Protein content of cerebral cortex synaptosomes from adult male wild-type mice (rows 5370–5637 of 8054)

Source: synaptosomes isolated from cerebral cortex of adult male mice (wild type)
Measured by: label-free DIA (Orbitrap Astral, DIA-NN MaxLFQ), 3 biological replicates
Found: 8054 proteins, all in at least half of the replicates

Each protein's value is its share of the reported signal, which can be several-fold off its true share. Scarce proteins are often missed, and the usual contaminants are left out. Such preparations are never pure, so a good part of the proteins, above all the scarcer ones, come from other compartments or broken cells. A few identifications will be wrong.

LIM domain kinase 2 (Limk2) [O54785]: 4.5 ppm, known location: cytoplasm and cytoskeleton; Anaphase-promoting complex subunit 5 (Anapc5) [Q8BTZ4]: 4.5 ppm, known location: nucleus and cytoplasm; Phosphatidylinositol 4,5-bisphosphate 3-kinase catalytic subunit alpha isoform (Pik3ca) [P42337]: 4.5 ppm; Potassium voltage-gated channel subfamily KQT member 3 (Kcnq3) [Q8K3F6]: 4.5 ppm, known location: cell membrane; Proton-associated sugar transporter A (Slc45a1) [Q8BIV7]: 4.4 ppm, known location: membrane; Hemopexin (Hpx) [Q91X72]: 4.4 ppm, known location: secreted; Arf-GAP with Rho-GAP domain, ANK repeat and PH domain-containing protein 2 (Arap2) [Q8BZ05]: 4.4 ppm, known location: cytoplasm; CCR4-NOT transcription complex subunit 2 (Cnot2) [Q8C5L3]: 4.4 ppm, known location: cytoplasm and nucleus; Phosphatidate phosphatase LPIN2 (Lpin2) [Q99PI5]: 4.4 ppm, known location: nucleus and cytoplasm; Ribosome assembly protein METTL17, mitochondrial (Mettl17) [Q3U2U7]: 4.4 ppm, known location: mitochondrion; Transthyretin (Ttr) [P07309]: 4.4 ppm, known location: secreted; ADP-ribosyl cyclase/cyclic ADP-ribose hydrolase 1 (Cd38) [P56528]: 4.4 ppm, known location: membrane; Chromatin target of PRMT1 protein (Chtop) [Q9CY57]: 4.4 ppm, known location: nucleus and nucleolus; Ras-related protein Rab-40C (Rab40c) [Q8VHQ4]: 4.4 ppm, known location: cell membrane and cytoplasm; Epithelial membrane protein 2 (Emp2) [O88662]: 4.4 ppm, known location: Golgi and cell membrane; Pentatricopeptide repeat-containing protein 2, mitochondrial (Ptcd2) [Q8R3K3]: 4.4 ppm, known location: mitochondrion; Signal transducer and transcription activator 6 (Stat6) [P52633]: 4.4 ppm, known location: cytoplasm and nucleus; Protein arginine N-methyltransferase 7 (Prmt7) [Q922X9]: 4.4 ppm, known location: cytoplasm and cytosol; Protein LZIC (Lzic) [Q8K3C3]: 4.4 ppm.
1-phosphatidylinositol 4,5-bisphosphate phosphodiesterase delta-4 (Plcd4) [Q8K3R3]: 4.4 ppm, known location: membrane and nucleus; Sterol O-acyltransferase 1 (Soat1) [Q61263]: 4.4 ppm, known location: endoplasmic reticulum; E3 ubiquitin-protein ligase Praja-1 (Pja1) [O55176]: 4.4 ppm; Nociceptin receptor (Oprl1) [P35377]: 4.3 ppm, known location: cell membrane and cytoplasmic vesicle; Pleckstrin homology domain-containing family O member 2 (Plekho2) [Q8K124]: 4.3 ppm; GDNF family receptor alpha-1 (Gfra1) [P97785]: 4.3 ppm, known location: cell membrane and Golgi; Sodium- and chloride-dependent creatine transporter 1 (Slc6a8) [Q8VBW1]: 4.3 ppm, known location: cell membrane and apical cell membrane; 3-hydroxy-3-methylglutaryl-CoA lyase, cytoplasmic (Hmgcll1) [Q8JZS7]: 4.3 ppm, known location: cytoplasm and cytosol; Ras-specific guanine nucleotide-releasing factor RalGPS1 (Ralgps1) [A2AR50]: 4.3 ppm, known location: cytoplasm and cell membrane; Nuclear receptor coactivator 5 (Ncoa5) [Q91W39]: 4.3 ppm, known location: nucleus; Calcium homeostasis endoplasmic reticulum protein (Cherp) [Q8CGZ0]: 4.3 ppm, known location: cytoplasm and perinuclear region; Solute carrier organic anion transporter family member 2B1 (Slco2b1) [Q8BXB6]: 4.3 ppm, known location: cell membrane and basal cell membrane; m7GpppN-mRNA hydrolase NUDT17 (Nudt17) [Q9CWD3]: 4.3 ppm; Cleavage stimulation factor subunit 2 tau variant (Cstf2t) [Q8C7E9]: 4.3 ppm, known location: nucleus; TLC domain-containing protein 4 (Tlcd4) [Q8CGF5]: 4.3 ppm, known location: membrane; Semaphorin-4G (Sema4g) [Q9WUH7]: 4.3 ppm, known location: cell membrane; Focadhesin (Focad) [A2AKG8]: 4.3 ppm, known location: cell junction and focal adhesion; Testis development-related protein (Tdrp) [Q8C5P7]: 4.3 ppm, known location: nucleus and cytoplasm; DENN domain-containing protein 11 (Dennd11) [Q3UHG7]: 4.3 ppm.
NEDD8 ultimate buster 1 (Nub1) [P54729]: 4.3 ppm, known location: nucleus; TBC1 domain family member 7 (Tbc1d7) [Q9D0K0]: 4.3 ppm, known location: lysosome and cytoplasmic vesicle; Retinol-binding protein 4 (Rbp4) [Q00724]: 4.3 ppm, known location: secreted; Plexin-A3 (Plxna3) [P70208]: 4.3 ppm, known location: cell membrane; Mocs2: 4.3 ppm; Ubiquitin carboxyl-terminal hydrolase 34 (Usp34) [Q6ZQ93]: 4.3 ppm; Serine/threonine-protein kinase NLK (Nlk) [O54949]: 4.3 ppm, known location: nucleus and cytoplasm; Insulin-like growth factor 1 receptor (Igf1r) [Q60751]: 4.3 ppm, known location: cell membrane; Ectonucleoside triphosphate diphosphohydrolase 4 (Entpd4) [Q9DBT4]: 4.3 ppm, known location: cytoplasmic vesicle and autophagosome membrane; Taf15: 4.3 ppm; Peroxisomal membrane protein PEX16 (Pex16) [Q91XC9]: 4.2 ppm, known location: peroxisome; Fam98c: 4.2 ppm; Probable cytosolic iron-sulfur protein assembly protein CIAO1 (Ciao1) [Q99KN2]: 4.2 ppm, known location: cytoplasm; TLE family member 5 (Tle5) [P63002]: 4.2 ppm, known location: nucleus; Disintegrin and metalloproteinase domain-containing protein 17 (Adam17) [Q9Z0F8]: 4.2 ppm, known location: cell membrane and secreted; Phosphodiesterase (Gm45837): 4.2 ppm; ATP synthase mitochondrial F1 complex assembly factor 2 (Atpaf2) [Q91YY4]: 4.2 ppm, known location: mitochondrion; Protein phosphatase 1 regulatory subunit 3G (Ppp1r3g) [Q9CW07]: 4.2 ppm; Sorting nexin-10 (Snx10) [Q9CWT3]: 4.2 ppm, known location: cytoplasm and endosome membrane.
Protein CEBPZOS (Cebpzos) [Q8BTE5]: 4.2 ppm, known location: mitochondrion; Calpain-7 (Capn7) [Q9R1S8]: 4.2 ppm, known location: nucleus; Endoribonuclease Dicer (Dicer1) [Q8R418]: 4.2 ppm, detected in 2 of 3, known location: cytoplasm; Mitogen-activated protein kinase kinase kinase kinase 5 (Map4k5) [Q8BPM2]: 4.2 ppm, known location: cytoplasm; Grancalcin (Gca) [Q8VC88]: 4.2 ppm, known location: cytoplasm and cytoplasmic granule membrane; DNA polymerase delta catalytic subunit (Pold1) [P52431]: 4.2 ppm, known location: nucleus; Dual specificity protein phosphatase 23 (Dusp23) [Q6NT99]: 4.2 ppm, known location: cytoplasm and cytosol; Inter-alpha-trypsin inhibitor heavy chain H3 (Itih3) [Q61704]: 4.2 ppm, known location: secreted; Melanoma-associated antigen D1 (Maged1) [Q9QYH6]: 4.2 ppm, known location: nucleus and cytoplasm; U4/U6 small nuclear ribonucleoprotein Prp31 (Prpf31) [Q8CCF0]: 4.2 ppm, known location: nucleus and cajal body; Protein FAM163B (Fam163b) [Q8BUM6]: 4.2 ppm, known location: membrane; Tyrosine-protein kinase SYK (Syk) [P48025]: 4.2 ppm, known location: cell membrane and cytoplasm; Xyloside xylosyltransferase 1 (Xxylt1) [Q3U4G3]: 4.1 ppm, known location: endoplasmic reticulum; F-box/WD repeat-containing protein 11 (Fbxw11) [Q5SRY7]: 4.1 ppm, known location: cytoplasm and nucleus; Gamma-aminobutyric acid receptor subunit gamma-3 (Gabrg3) [P27681]: 4.1 ppm, known location: postsynaptic cell membrane and cell membrane; Zinc finger protein 330 (Znf330) [Q922H9]: 4.1 ppm, known location: nucleus and nucleolus; Frmpd3: 4.1 ppm; tRNA (adenine(58)-N(1))-methyltransferase catalytic subunit TRMT61A (Trmt61a) [Q80XC2]: 4.1 ppm, known location: nucleus; CCHC-type zinc finger nucleic acid binding protein (Cnbp) [P53996]: 4.1 ppm, known location: nucleus and cytoplasm.
RNA cytosine C(5)-methyltransferase NSUN2 (Nsun2) [Q1HFZ0]: 4.1 ppm, known location: nucleus and nucleolus; U6 snRNA-associated Sm-like protein LSm1 (Lsm1) [Q8VC85]: 4.1 ppm, known location: cytoplasm and p-body; NPC intracellular cholesterol transporter 2 (Npc2) [Q9Z0J0]: 4.1 ppm, known location: secreted and endoplasmic reticulum; Transcriptional repressor p66-beta (Gatad2b) [Q8VHR5]: 4.1 ppm, detected in 2 of 3, known location: nucleus and chromosome; Aspartyl/asparaginyl beta-hydroxylase (Asph) [Q8BSY0]: 4.1 ppm, known location: endoplasmic reticulum and sarcoplasmic reticulum membrane; RING finger and transmembrane domain-containing protein 2 (Rnft2) [Q3UF64]: 4.1 ppm, known location: membrane; Vang-like protein 2 (Vangl2) [Q91ZD4]: 4.1 ppm, known location: cell membrane; Mapk-regulated corepressor-interacting protein 1 (Mcrip1) [Q3UGS4]: 4.1 ppm, known location: nucleus and cytoplasm; SH2 domain-containing adapter protein D (Shd) [O88834]: 4.1 ppm; Rho guanine nucleotide exchange factor 10 (Arhgef10) [Q8C033]: 4.1 ppm; Apolipoprotein A-IV (Apoa4) [P06728]: 4.1 ppm, known location: secreted; Ubiquitin carboxyl-terminal hydrolase 22 (Usp22) [Q5DU02]: 4.1 ppm, known location: nucleus and cytoplasm; Splicing factor 3B subunit 5 (Sf3b5) [Q923D4]: 4.1 ppm, known location: nucleus; Predicted gene 21985 (Gm21985): 4.1 ppm; Testis-expressed protein 264 homolog (Tex264) [E9Q137]: 4.1 ppm, known location: endoplasmic reticulum and cytoplasmic vesicle; LIM and cysteine-rich domains protein 1 (Lmcd1) [Q8VEE1]: 4.1 ppm, known location: cytoplasm and nucleus; Cytosolic 5'-nucleotidase 1A (Nt5c1a) [A3KFX0]: 4.1 ppm, known location: cytoplasm; Protein mago nashi homolog (Magoh) [P61327]: 4.1 ppm, known location: nucleus and cytoplasm; Catenin alpha-3 (Ctnna3) [Q65CL1]: 4.1 ppm, known location: cytoplasm and cytoskeleton.
Mitochondrial translation release factor in rescue (Mtrfr) [Q80VP5]: 4.1 ppm, detected in 2 of 3, known location: mitochondrion; SANT and BTB domain regulator of class switch recombination (Sanbr) [Q68FF0]: 4 ppm; Calcipressin-3 (Rcan3) [Q9JKK0]: 4 ppm; Serine/arginine repetitive matrix protein 2 (Srrm2) [Q8BTI8]: 4 ppm, known location: nucleus; High affinity immunoglobulin gamma Fc receptor I (Fcgr1) [P26151]: 4 ppm, known location: cell membrane; F-BAR and double SH3 domains protein 2 (Fchsd2) [Q3USJ8]: 4 ppm, known location: cytoplasm and cell junction; BTB/POZ domain-containing adapter for CUL3-mediated RhoA degradation protein 3 (Kctd10) [Q922M3]: 4 ppm, known location: nucleus; Protein scribble homolog (Scrib) [Q80U72]: 4 ppm, known location: cell membrane and cell junction; Synaptosomal-associated protein 23 (Snap23) [O09044]: 4 ppm, known location: cell membrane and synapse; Reticulon-2 (Rtn2) [O70622]: 4 ppm, known location: endoplasmic reticulum and sarcoplasmic reticulum membrane; Protein phosphatase 1 regulatory subunit 1A (Ppp1r1a) [Q9ERT9]: 4 ppm; Vesicle transport protein USE1 (Use1) [Q9CQ56]: 4 ppm, known location: endoplasmic reticulum; Paladin (Pald1) [P70261]: 4 ppm, known location: cytoplasm and cytosol; Decorin (Dcn) [P28654]: 4 ppm, known location: secreted and extracellular space; WD repeat, SAM and U-box domain-containing protein 1 (Wdsub1) [Q9D0I6]: 4 ppm; N-acetyltaurine hydrolase (Pter) [Q60866]: 4 ppm, known location: cytoplasm and cytosol; Protein kinase C zeta type (Prkcz) [Q02956]: 4 ppm, known location: cytoplasm and endosome; Cytochrome P450 20A1 (Cyp20a1) [Q8BKE6]: 4 ppm, known location: membrane; Solute carrier family 49 member 4 (Slc49a4) [Q8BFQ6]: 4 ppm, known location: lysosome.
Nuclear receptor corepressor 2 (Ncor2) [Q9WU42]: 4 ppm, known location: nucleus; Pcdhb17: 4 ppm; Mitochondrial S-adenosylmethionine carrier protein (Slc25a26) [Q5U680]: 4 ppm, known location: mitochondrion; Very long chain fatty acid elongase 4 (Elovl4) [Q9EQC4]: 4 ppm, known location: endoplasmic reticulum; ATP-sensitive inward rectifier potassium channel 12 (Kcnj12) [P52187]: 4 ppm, known location: membrane and cell membrane; DNA topoisomerase 2-beta (Top2b) [Q64511]: 4 ppm, known location: nucleus and nucleolus; Nup205: 3.9 ppm; Cilia- and flagella-associated protein 20 (Cfap20) [Q8BTU1]: 3.9 ppm, known location: nucleus and cytoplasm; D-ribitol-5-phosphate cytidylyltransferase (Crppa) [Q5RJG7]: 3.9 ppm, known location: cytoplasm and cytosol; Kinesin-like protein KIFC2 (Kifc2) [O08672]: 3.9 ppm, known location: cytoplasm and cytoskeleton; Transmembrane protein 169 (Tmem169) [Q8BG50]: 3.9 ppm, known location: membrane; Nicotinamide/nicotinic acid mononucleotide adenylyltransferase 2 (Nmnat2) [Q8BNJ3]: 3.9 ppm, known location: Golgi and cytoplasmic vesicle membrane; Cytosolic Fe-S cluster assembly factor NUBP2 (Nubp2) [Q9R061]: 3.9 ppm, known location: nucleus and cytoplasm; AP-4 complex subunit epsilon-1 (Ap4e1) [Q80V94]: 3.9 ppm, known location: Golgi; PEST proteolytic signal-containing nuclear protein (Pcnp) [Q6P8I4]: 3.9 ppm, known location: nucleus; GATOR1 complex protein NPRL2 (Nprl2) [Q9WUE4]: 3.9 ppm, known location: lysosome; Ighg2c: 3.9 ppm; Muskelin (Mkln1) [O89050]: 3.9 ppm, known location: cytoplasm and cytosol; Deoxyribonuclease TATDN1 (Tatdn1) [Q6P8M1]: 3.9 ppm, known location: nucleus.
Tyrosine-protein kinase Lyn (Lyn) [P25911]: 3.9 ppm, known location: cell membrane and nucleus; ADP-ribosylation factor-like protein 5A (Arl5a) [Q80ZU0]: 3.9 ppm; Gamma-tubulin complex component 4 (Tubgcp4) [Q9D4F8]: 3.9 ppm, known location: cytoplasm and cytoskeleton; Cytochrome c oxidase subunit 4 isoform 2, mitochondrial (Cox4i2) [Q91W29]: 3.9 ppm, known location: mitochondrion; Endosome/lysosome-associated apoptosis and autophagy regulator family member 2 (Elapor2) [Q3UZV7]: 3.9 ppm, known location: cell membrane; Deoxynucleoside triphosphate triphosphohydrolase SAMHD1 (Samhd1) [Q60710]: 3.9 ppm, known location: nucleus and chromosome; Anaphase-promoting complex subunit 7 (Anapc7) [Q9WVM3]: 3.9 ppm, known location: cytoplasm and cytoskeleton; Protein DENND6A (Dennd6a) [Q8BH65]: 3.9 ppm, known location: recycling endosome and cytoplasm; N6-Methyl-AMP deaminase (Mapda) [Q80SY6]: 3.9 ppm; Large ribosomal subunit protein mL51 (Mrpl51) [Q9CPY1]: 3.8 ppm, known location: mitochondrion; Transmembrane protein 120A (Tmem120a) [Q8C1E7]: 3.8 ppm, known location: cell membrane and nucleus; Rho guanine nucleotide exchange factor 18 (Arhgef18) [Q6P9R4]: 3.8 ppm, known location: cytoplasm and cytoskeleton; Cux1: 3.8 ppm; LEM domain-containing protein 2 (Lemd2) [Q6DVA0]: 3.8 ppm, known location: nucleus and cytoplasm; Cation-independent mannose-6-phosphate receptor (Igf2r) [Q07113]: 3.8 ppm, known location: Golgi and endosome membrane; Non-homologous end joining factor IFFO1 (Iffo1) [Q8BXL9]: 3.8 ppm, known location: nucleus and nucleoplasm; Gamma-aminobutyric acid receptor subunit gamma-1 (Gabrg1) [Q9R0Y8]: 3.8 ppm, known location: postsynaptic cell membrane and cell membrane; Lamin-B2 (Lmnb2) [P21619]: 3.8 ppm, known location: nucleus; Glypican-3 (Gpc3) [Q8CFZ4]: 3.8 ppm, known location: cell membrane.
Kinesin-like protein KIF16B (Kif16b) [B1AVY7]: 3.8 ppm, detected in 2 of 3, known location: cytoplasm and cytoskeleton; Membrane-bound glycerophospholipid O-acyltransferase 2 (Mboat2) [Q8R3I2]: 3.8 ppm, known location: endoplasmic reticulum; N-acetyltransferase 8F1 (Nat8f1) [Q9JIZ0]: 3.8 ppm, known location: membrane; RWD domain-containing protein 2A (Rwdd2a) [Q9D9S3]: 3.8 ppm; 3',5'-cyclic-AMP phosphodiesterase 7B (Pde7b) [Q9QXQ1]: 3.8 ppm; 2-hydroxyacyl-CoA lyase 1 (Hacl1) [Q9QXE0]: 3.8 ppm, known location: peroxisome; DNA-directed RNA polymerase II subunit RPB2 (Polr2b) [Q8CFI7]: 3.8 ppm, known location: nucleus; Nuclear receptor-interacting protein 3 (Nrip3) [Q9JJR9]: 3.8 ppm; Homer protein homolog 3 (Homer3) [Q99JP6]: 3.8 ppm, known location: cytoplasm and postsynaptic density; [F-actin]-monooxygenase MICAL1 (Mical1) [Q8VDP3]: 3.8 ppm, known location: cytoplasm and cytoskeleton; Splicing factor 3B subunit 4 (Sf3b4) [Q8QZY9]: 3.8 ppm, known location: nucleus; Protein HGH1 homolog (Hgh1) [Q8C3I8]: 3.8 ppm; Syntabulin (Sybu) [Q8BHS8]: 3.8 ppm, known location: Golgi; GTP-binding protein REM 2 (Rem2) [Q8VEL9]: 3.8 ppm, known location: cell membrane; Receptor-type tyrosine-protein phosphatase kappa (Ptprk) [P35822]: 3.8 ppm, known location: membrane; Cytoplasmic dynein 2 heavy chain 1 (Dync2h1) [Q45VK7]: 3.8 ppm, known location: cytoplasm and cytoskeleton; Transmembrane protein 41A (Tmem41a) [Q9D8U2]: 3.8 ppm, known location: membrane; G protein-coupled receptor kinase 5 (Grk5) [Q8VEB1]: 3.8 ppm, known location: cytoplasm and nucleus; Itpkb: 3.8 ppm.
Caspase-1 (Casp1) [P29452]: 3.8 ppm, known location: cytoplasm and cell membrane; Ribonucleoside-diphosphate reductase large subunit (Rrm1) [P07742]: 3.8 ppm, known location: cytoplasm; Serrate RNA effector molecule homolog (Srrt) [Q99MR6]: 3.8 ppm, known location: nucleus and nucleoplasm; BLOC-1-related complex subunit 6 (Borcs6) [Q9D6W8]: 3.7 ppm, known location: lysosome; NEDD4 family-interacting protein 1 (Ndfip1) [Q8R0W6]: 3.7 ppm, known location: endosome membrane and Golgi; Regulator of G-protein signaling 19 (Rgs19) [Q9CX84]: 3.7 ppm, known location: membrane; AP-4 complex accessory subunit RUSC2 (Rusc2) [Q80U22]: 3.7 ppm, known location: cytoplasm and cytosol; Importin-13 (Ipo13) [Q8K0C1]: 3.7 ppm, known location: cytoplasm and nucleus; Nicotinamide/nicotinic acid mononucleotide adenylyltransferase 3 (Nmnat3) [Q99JR6]: 3.7 ppm, known location: mitochondrion; Heat shock factor-binding protein 1 (Hsbp1) [Q9CQZ1]: 3.7 ppm, known location: nucleus; Rap guanine nucleotide exchange factor 5 (Rapgef5) [Q8C0Q9]: 3.7 ppm, known location: nucleus; EGF domain-specific O-linked N-acetylglucosamine transferase (Eogt) [Q8BYW9]: 3.7 ppm, known location: endoplasmic reticulum; Striatin-interacting proteins 2 (Strip2) [Q8C9H6]: 3.7 ppm, known location: cytoplasm; Pumilio homolog 2 (Pum2) [Q80U58]: 3.7 ppm, known location: cytoplasm and cytoplasmic granule; Agrin (Agrn) [A2ASQ1]: 3.7 ppm, known location: synapse and cell membrane; Translocating chain-associated membrane protein 1 (Tram1) [Q91V04]: 3.7 ppm, known location: endoplasmic reticulum; THO complex subunit 3 (Thoc3) [Q8VE80]: 3.7 ppm, detected in 2 of 3, known location: nucleus; Ankyrin repeat domain-containing protein 40 (Ankrd40) [Q5SUE8]: 3.7 ppm; Protein phosphatase 1 regulatory subunit 14B (Ppp1r14b) [Q62084]: 3.7 ppm, known location: cytoplasm.
Serine/arginine-rich splicing factor 6 (Srsf6) [Q3TWW8]: 3.7 ppm, known location: nucleus; Pvr: 3.7 ppm; Smim26: 3.7 ppm; 1-phosphatidylinositol 4,5-bisphosphate phosphodiesterase delta-3 (Plcd3) [Q8K2J0]: 3.7 ppm, known location: membrane and cytoplasm; Rho-related GTP-binding protein RhoE (Rnd3) [P61588]: 3.7 ppm, known location: Golgi; E3 ubiquitin-protein ligase SMURF2 (Smurf2) [A2A5Z6]: 3.7 ppm, known location: nucleus and cytoplasm; Glutathione S-transferase Mu 2 (Gstm2) [P15626]: 3.7 ppm, known location: cytoplasm; Transmembrane 7 superfamily member 3 (Tm7sf3) [Q9CRG1]: 3.7 ppm, known location: cell membrane; Kin of IRRE-like protein 3 (Kirrel3) [Q8BR86]: 3.7 ppm, known location: cell membrane and cell projection; Ubiquitin-like protein 3 (Ubl3) [Q9Z2M6]: 3.7 ppm, known location: cell membrane; Rho-related GTP-binding protein RhoQ (Rhoq) [Q8R527]: 3.7 ppm, known location: cytoplasm and cell membrane; Very long chain fatty acid elongase 1 (Elovl1) [Q9JLJ5]: 3.6 ppm, known location: endoplasmic reticulum; Rap guanine nucleotide exchange factor-like 1 (Rapgefl1) [Q68EF8]: 3.6 ppm; XK-related protein 7 (Xkr7) [Q5GH64]: 3.6 ppm, known location: cell membrane; Negative elongation factor D (Nelfcd) [Q922L6]: 3.6 ppm, known location: nucleus; FYVE, RhoGEF and PH domain-containing protein 4 (Fgd4) [Q91ZT5]: 3.6 ppm, known location: cytoplasm and cytoskeleton; Protein Hook homolog 1 (Hook1) [Q8BIL5]: 3.6 ppm, known location: cytoplasm and cytoskeleton; Voltage-gated inwardly rectifying potassium channel KCNH3 (Kcnh3) [Q9WVJ0]: 3.6 ppm, known location: cell membrane; DNL-type zinc finger protein (Dnlz) [Q9D113]: 3.6 ppm, known location: mitochondrion.
Protein arginine N-methyltransferase 9 (Prmt9) [Q3U3W5]: 3.6 ppm, known location: cytoplasm; C-Jun-amino-terminal kinase-interacting protein 1 (Mapk8ip1) [Q9WVI9]: 3.6 ppm, known location: cytoplasm and perinuclear region; Partitioning defective 3 homolog (Pard3) [Q99NH2]: 3.6 ppm, known location: cytoplasm and endomembrane system; Conserved oligomeric Golgi complex subunit 3 (Cog3) [Q8CI04]: 3.6 ppm, known location: Golgi; Calcium/calmodulin-dependent protein kinase II inhibitor 1 (Camk2n1) [Q6QWF9]: 3.6 ppm, known location: synapse and cell projection; Repulsive guidance molecule A (Rgma) [Q6PCX7]: 3.6 ppm, known location: cell membrane; Solute carrier organic anion transporter family member 3A1 (Slco3a1) [Q8R3L5]: 3.6 ppm, known location: basolateral cell membrane and apical cell membrane; Solute carrier family 35 member F1 (Slc35f1) [Q8BGK5]: 3.6 ppm, known location: cytoplasmic vesicle and secretory vesicle; Carboxylesterase 1C (Ces1c) [P23953]: 3.6 ppm, known location: endoplasmic reticulum; Protein YIPF3 (Yipf3) [Q3UDR8]: 3.6 ppm, known location: cell membrane and Golgi; tRNA (guanine(6)-N(2))-methyltransferase THUMP3 (Thumpd3) [P97770]: 3.6 ppm, known location: cytoplasm; RNA-binding protein 8A (Rbm8a) [Q9CWZ3]: 3.6 ppm, known location: nucleus and cytoplasm; Dual specificity phosphatase 28 (Dusp28) [Q8BTR5]: 3.6 ppm; Protein FAM50A (Fam50a) [Q9WV03]: 3.6 ppm, known location: nucleus; Alpha-catulin (Ctnnal1) [O88327]: 3.6 ppm, known location: cytoplasm and cytoskeleton; Neuralized-like protein 4 (Neurl4) [Q5NCX5]: 3.6 ppm, known location: cytoplasm and cytoskeleton; Protein transport protein Sec61 subunit gamma (Sec61g) [P60060]: 3.5 ppm, known location: endoplasmic reticulum; Ap1ar: 3.5 ppm; Chromobox protein homolog 5 (Cbx5) [Q61686]: 3.5 ppm, known location: nucleus and chromosome.
Ephrin type-B receptor 1 (Ephb1) [Q8CBF3]: 3.5 ppm, known location: cell membrane and early endosome membrane; Structural maintenance of chromosomes protein 3 (Smc3) [Q9CW03]: 3.5 ppm, known location: nucleus and chromosome; Mitogen-activated protein kinase 14 (Mapk14) [P47811]: 3.5 ppm, known location: cytoplasm and nucleus; Macrophage colony-stimulating factor 1 receptor (Csf1r) [P09581]: 3.5 ppm, known location: cell membrane; Thioredoxin domain-containing protein 15 (Txndc15) [Q6P6J9]: 3.5 ppm, known location: cell projection and cilium membrane; Tetraspanin-4 (Tspan4) [Q9DCK3]: 3.5 ppm, known location: membrane; Methylosome subunit pICln (Clns1a) [Q61189]: 3.5 ppm, known location: cytoplasm and cytosol; ATP-binding cassette sub-family C member 4 (Abcc4) [E9Q236]: 3.5 ppm, known location: basolateral cell membrane and apical cell membrane; N-alpha-acetyltransferase 30 (Naa30) [Q8CES0]: 3.5 ppm, known location: cytoplasm and nucleus; Transducin-like enhancer protein 4 (Tle4) [Q62441]: 3.5 ppm, detected in 2 of 3, known location: nucleus; Endoplasmic reticulum membrane adapter protein XK (Xk) [Q9QXY7]: 3.5 ppm, known location: endoplasmic reticulum; eEF1A lysine and N-terminal methyltransferase (Mettl13) [Q91YR5]: 3.5 ppm, known location: cytoplasm and nucleus; Lysophospholipid acyltransferase 5 (Lpcat3) [Q91V01]: 3.5 ppm, known location: endoplasmic reticulum; Phosphorylase b kinase gamma catalytic chain, liver/testis isoform (Phkg2) [Q9DB30]: 3.5 ppm; Nuclear pore complex protein Nup214 (Nup214) [Q80U93]: 3.5 ppm, known location: nucleus and nuclear pore complex; FACT complex subunit SSRP1 (Ssrp1) [Q08943]: 3.5 ppm, known location: nucleus and chromosome; Anaphase-promoting complex subunit 2 (Anapc2) [Q8BZQ7]: 3.5 ppm; Spliceosome associated factor 3, U4/U6 recycling protein (Sart3) [Q9JLI8]: 3.5 ppm, known location: nucleus and nucleoplasm; Zinc-regulated GTPase metalloprotein activator 1 (Zng1) [Q8VEH6]: 3.5 ppm, known location: nucleus.
Centrosomal protein of 41 kDa (Cep41) [Q99NF3]: 3.5 ppm, known location: cytoplasm and cytoskeleton; Nuclear receptor-binding factor 2 (Nrbf2) [Q8VCQ3]: 3.5 ppm, known location: nucleus and cytoplasm; Small integral membrane protein 20 (Smim20) [D3Z7Q2]: 3.5 ppm, known location: mitochondrion and secreted; Cerebellin-2 (Cbln2) [Q8BGU2]: 3.4 ppm, known location: secreted; Signal transducer and activator of transcription 2 (Stat2) [Q9WVL2]: 3.4 ppm, known location: cytoplasm and nucleus; Extracellular superoxide dismutase [Cu-Zn] (Sod3) [O09164]: 3.4 ppm, known location: secreted and extracellular space; Protein unc-13 homolog B (Unc13b) [Q9Z1N9]: 3.4 ppm, known location: cytoplasm and membrane; SWI/SNF complex subunit SMARCC2 (Smarcc2) [Q6PDG5]: 3.4 ppm, known location: nucleus; Solute carrier family 35 member B1 (Slc35b1) [P97858]: 3.4 ppm, known location: endoplasmic reticulum; Bltp3a: 3.4 ppm; Protein AMN1 homolog (Amn1) [B8JKV0]: 3.4 ppm; Btaf1: 3.4 ppm; Nonsense-mediated mRNA decay factor SMG9 (Smg9) [Q9DB90]: 3.4 ppm; Protein YIF1A (Yif1a) [Q91XB7]: 3.4 ppm, known location: endoplasmic reticulum and Golgi; Inosine-5'-monophosphate dehydrogenase 1 (Impdh1) [P50096]: 3.4 ppm, known location: cytoplasm and nucleus; CUE domain-containing protein 1 (Cuedc1) [Q8R3V6]: 3.4 ppm; Cationic amino acid transporter 3 (Slc7a3) [P70423]: 3.4 ppm, known location: cell membrane; V-type proton ATPase 116 kDa subunit a 2 (Atp6v0a2) [P15920]: 3.4 ppm, known location: cell membrane and endosome membrane; BTB/POZ domain-containing protein KCTD9 (Kctd9) [Q80UN1]: 3.4 ppm.
Murinoglobulin-1 (Mug1) [P28665]: 3.4 ppm, known location: secreted; Transmembrane protein 135 (Tmem135) [Q9CYV5]: 3.4 ppm, known location: mitochondrion and peroxisome.